## Mus musculus Ifngr1 – Interferon gamma receptor 1 [P15261]

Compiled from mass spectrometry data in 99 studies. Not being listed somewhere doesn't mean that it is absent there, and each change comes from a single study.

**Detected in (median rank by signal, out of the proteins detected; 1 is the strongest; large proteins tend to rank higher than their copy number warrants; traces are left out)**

  nucleus pulposus | #700 of 4300 (1 study)
  hepatoma cells | #1000 of 8600 (1 study)
  small intestine epithelium | #1500 of 4900 (1 study)
  gonadal white adipocytes | #2000 of 7600 (1 study)
  γδT17 cells | #2000 of 6100 (1 study)
  pancreatic cancer cells | #2200 of 7100 (1 study)
  intestinal epithelial cells | #2300 of 7300 (1 study)
  colon epithelial cells | #2400 of 6800 (3 studies, 2400 to 4300)
  CD4+ T cells | #2600 of 7400 (2 studies, 2400 to 2900)
  Hepa 1-6 cells | #2600 of 6100 (2 studies, 1700 to 3400)
  subcutaneous adipose tissue | #3100 of 8700 (1 study)
  visceral adipose tissue | #2700 of 6300 (2 studies, 2100 to 3200)
  kidney glomerulus | #3200 of 8800 (1 study)
  microglia | #2700 of 6300 (7 studies, 1700 to 4500)
  small intestine | #2900 of 6900 (1 study)
  jejunum | #3200 of 7600 (2 studies, 1800 to 4600)
  cytotoxic T cells | #3000 of 6600 (5 studies, 1600 to 3900)
  CD8+ T cells | #3200 of 7100 (7 studies, 1400 to 4500)
  adipose tissue | #3100 of 6500 (1 study)
  gastric epithelial cells | #2600 of 4400 (1 study)
  glomerulus | #3100 of 6200 (2 studies, 2000 to 4100)
  T cells | #3500 of 7400 (1 study)
  epididymal white adipose tissue | #3400 of 6700 (2 studies, 3100 to 3600)
  colon epithelium (Mus musculus with Citrobacter rodentium) | #3300 of 6300 (1 study)
  bone marrow-derived macrophages | #3400 of 6500 (3 studies, 2800 to 4900)
  liver sinusoidal endothelial cells | #3500 of 6500 (1 study)
  NIH-3T3 cells | #3600 of 6800 (1 study)
  subcutaneous white adipose tissue | #3400 of 6100 (3 studies, 2500 to 4200)
  colon | #4200 of 8800 (3 studies, 3000 to 4400)
  mIMCD3 cells | #3300 of 5500 (1 study)
  femur | #3500 of 6200 (1 study)
  brown adipose tissue | #3300 of 5300 (4 studies, 2500 to 4300)
  lung | #4100 of 7900 (7 studies, 1100 to 4900)
  intestine | #4100 of 7800 (2 studies, 3700 to 4400)
  thymus | #4100 of 7900 (2 studies, 3600 to 4600)
  hematopoietic progenitor cells | #4000 of 6600 (1 study)
  gonadal adipose tissue | #4100 of 6400 (1 study)
  pelvis | #4000 of 6100 (1 study)
  MutuDC cells | #4100 of 6400 (1 study)
  B cells | #4700 of 7500 (1 study)
  spleen | #5000 of 8200 (4 studies, 3800 to 5900)
  forebrain | #4800 of 7600 (1 study)
  thoracic aorta | #5000 of 7900 (1 study)
  mast cells | #4500 of 6600 (1 study)
  spinal cord macrophages | #5200 of 8400 (1 study)
  spinal cord stem cell cultures | #5000 of 7700 (1 study)
  blood progenitor cells | #5200 of 8300 (1 study)
  cerebral cortex | #5400 of 8600 (1 study)
  BV-2 cells | #5600 of 8100 (1 study)
  testis | #5900 of 8600 (1 study)
  brain | #6400 of 9700 (2 studies, 5900 to 7000)
  glomeruli | #6800 of 9700 (1 study)

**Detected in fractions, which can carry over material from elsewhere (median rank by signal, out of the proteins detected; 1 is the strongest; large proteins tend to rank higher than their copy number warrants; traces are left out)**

  pancreatic cancer cells, cell surface | #150 of 590 (1 study)
  M1 myeloid leukemia cells, cell surface | #210 of 800 (1 study)
  T-cell blasts, T-cell immunological synaptosomes | #830 of 3300 (1 study)
  bone marrow, membranes | #1900 of 8500 (1 study)

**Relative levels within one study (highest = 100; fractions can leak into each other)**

  subcutaneous white adipose tissue 100, gonadal adipose tissue 37, lung 36, spleen 26, down to large intestine 17
  fractions of 4T1 cells: motile vesicles 100, 2800 g pellet 15, small extracellular vesicles 13, large extracellular vesicles 11, down to blebbisomes 11

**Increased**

  Myc knockout vs control — splenic follicular B cells from mice, sorted and activated in culture with anti-IgM and IL-4 for 24 h — 1.7x (n=3)
  LPS plus dexamethasone vs LPS alone (24 h) — bone marrow-derived macrophages differentiated in vitro with M-CSF from C57BL/6J mice — 2.2x (n=4)
  wild-type C. rodentium-attached cells (6 dpi) vs uninfected — EpCAM+ colonic epithelial cells sorted from distal colon of C57BL/6 mice — 1.5x (n=3)
  CRM12 C. rodentium-attached cells (6 dpi) vs uninfected — EpCAM+ colonic epithelial cells sorted from distal colon of C57BL/6 mice — 1.4x (n=3)
  C. rodentium-attached vs non-attached cells, wild-type infection at 6 dpi — EpCAM+ colonic epithelial cells sorted from distal colon of C57BL/6 mice — 1.4x (n=3)
  high-fat diet-induced obesity vs chow-fed control — inguinal white adipose tissue of adult male C57BL/6J mice — 1.6x (n=5)
  ischemia-reperfusion injury vs sham, both on control diet — kidney of male mice — 1.6x (n=3)
  liver-specific Uox knockout vs control — kidney of mice with hepatocyte-specific Uox deletion and control mice — 2.2x (n=6)
  Slc6a6 (TauT) knockout vs wild type — Lin-negative leukemia stem cells sorted from spleens of leukemic mice — 1.7x (n=5)
  bafilomycin A1 vs mock — MutuDC dendritic cell line from mouse — 13x (n=3)

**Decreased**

  TLR9 ligand added vs none, in wild-type B cells stimulated with anti-IgM and anti-CD40 — splenic CD23+ B cells from mice, purified and stimulated in vitro — 2.3x (n=4)
  TLR9 ligand added vs none, in Rock1 knockout B cells stimulated with anti-IgM and anti-CD40 — splenic CD23+ B cells from mice, purified and stimulated in vitro — 2.3x (n=4)
  CD3/CD28 activation for 24 h vs non-stimulated, empty vector — primary CD4+ T cells from mice transduced with an empty vector — 3.4x (n=4)
  CD3/CD28 activation for 48 h vs non-stimulated, empty vector — primary CD4+ T cells from mice transduced with an empty vector — 2.2x (n=4)
  CD3/CD28 stimulation for 48 h vs not stimulated, Foxk1 knockout — CD8+ T cells from wild-type mice — 1.9x (n=4)
  anti-CD3 restimulation (4.5 h) vs IL-2 maintained unstimulated, both untreated — mouse cytotoxic T lymphocytes (CD8+ effector T cells) expanded in culture — 1.8x (n=4)
  day 3 vs day 0 of reprogramming, wild-type — mouse embryonic fibroblasts and early iPSC colonies during reprogramming with Yamanaka factors — 2.3x (n=3)
  day 3 vs day 0 of reprogramming, CYLD-deficient — mouse embryonic fibroblasts and early iPSC colonies during reprogramming with Yamanaka factors — 2x (n=3)
  APP NL-G-F knock-in vs wild type, 6 months old — CD11b-positive microglia isolated from cerebrum of mice — 1.7x (n=3)
  APP NL-G-F knock-in vs wild type, 12 months old — CD11b-positive microglia isolated from cerebrum of mice — 1.8x (n=3)
  CpG vs mock — MutuDC dendritic cell line from mouse — 2.8x (n=3)
  IL-1β and IL-23 (psoriatic) vs IL-7 alone (homeostatic) — in vitro-expanded IL-17-producing γδ T cells from mouse lymph nodes — 1.6x (n=12)

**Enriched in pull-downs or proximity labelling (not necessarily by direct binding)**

  lock-HRP conjugate vs unlinked lock and HRP mixture, on pMHC N4 probes — streptavidin pull-downs of biotin-tagged proteins from OT-1 CD8+ T cells on DNA tension probe surfaces presenting pMHC N4 — 3.1x (n=3)

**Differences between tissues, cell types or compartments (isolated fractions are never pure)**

  MoVes vs small EVs — extracellular vesicles from mouse 4T1 breast cancer cells — 8.6x higher (n=3)
  MoVes vs large EVs — extracellular vesicles from mouse 4T1 breast cancer cells — 7.8x higher (n=3)
  pDC vs cDC1 — Mus musculus — 5.4x lower (n=4)

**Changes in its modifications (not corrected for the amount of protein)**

  S370 phosphorylation (P15261): dexamethasone vs untreated, both unstimulated — mouse 3T3-L1 adipocytes differentiated in culture — 1.6x higher (n=4)
  S370 phosphorylation (P15261): quizartinib (24 h) vs untreated — mouse Ba/F3 cells expressing FLT3-ITD with the insertion in the tyrosine kinase domain — 3x higher (n=4)
  S379 phosphorylation (P15261): insulin (100 nM, 10 min) vs no insulin, in MPQ-treated cells — mouse 3T3-L1 adipocytes differentiated in culture — 1.6x higher (n=4)
  S379 phosphorylation (P15261): dexamethasone vs untreated, both insulin-stimulated — mouse 3T3-L1 adipocytes differentiated in culture — 2.9x higher (n=4)
  S379 phosphorylation (P15261): dexamethasone vs untreated, both unstimulated — mouse 3T3-L1 adipocytes differentiated in culture — 4.4x higher (n=4)
  S402 phosphorylation (P15261): HBSS starvation (1 h) vs fed DMEM, in ULK1-re-expressing cells — ULK1/ULK2 double knockout mouse embryonic fibroblasts — 1.6x lower (n=5)
  T302 phosphorylation (P15261): dexamethasone vs untreated, both insulin-stimulated — mouse 3T3-L1 adipocytes differentiated in culture — 3.9x higher (n=4)
  T302 phosphorylation (P15261): dexamethasone vs untreated, both unstimulated — mouse 3T3-L1 adipocytes differentiated in culture — 3.7x higher (n=4)
  T302 phosphorylation (P15261): TNF vs untreated, both unstimulated — mouse 3T3-L1 adipocytes differentiated in culture — 2.1x higher (n=4)
  T373 phosphorylation (P15261): dexamethasone vs untreated, both unstimulated — mouse 3T3-L1 adipocytes differentiated in culture — 1.7x higher (n=4)
  T373 phosphorylation (P15261): quizartinib (24 h) vs untreated — mouse Ba/F3 cells expressing FLT3-ITD with the insertion in the tyrosine kinase domain — 2.9x higher (n=4)
  T373 phosphorylation (P15261): Fgfr2 lacking exon 18 overexpression vs GFP — mouse NMuMG mammary epithelial cells stably expressing the indicated construct — quantified only in GFP control (n=4)
  Y396 phosphotyrosine (P15261): Fgfr2 lacking exon 18 vs full-length Fgfr2 — mouse NMuMG mammary epithelial cells stably expressing the indicated construct — 3.1x lower (n=3)
  Y467 phosphotyrosine (P15261): Fgfr2 lacking exon 18 vs full-length Fgfr2 — mouse NMuMG mammary epithelial cells stably expressing the indicated construct — 2.6x lower (n=3)